# Eukaryotic Initiation Factor (eif-2bbeta), Caenorhabditis elegans

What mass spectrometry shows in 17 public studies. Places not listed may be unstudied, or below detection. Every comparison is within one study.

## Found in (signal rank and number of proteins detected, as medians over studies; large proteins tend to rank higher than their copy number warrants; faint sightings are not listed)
embryo — no. 1200 of 1900 (1 study)
gonad — no. 1800 of 2700 (1 study)
whole organism — no. 2400 of 4500 (5 studies, 490 to 3100)
whole animal — no. 2700 of 5000 (3 studies, 2600 to 3300)
whole body — no. 2800 of 5100 (3 studies, 2200 to 3200)
young adult — no. 2800 of 5200 (2 studies, 2800 to 2900)

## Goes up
single whole adult Caenorhabditis elegans worms; adult day 10 vs adult day 1: 2.1× (n=10)
single whole adult Caenorhabditis elegans worms; adult day 5 vs adult day 1: 1.7× (n=11)

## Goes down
soluble fraction of lysate from non-synchronized hsp-17 deletion Caenorhabditis elegans heated at 37 °C; added Sip1 vs no added chaperone: 2.3× (n=4)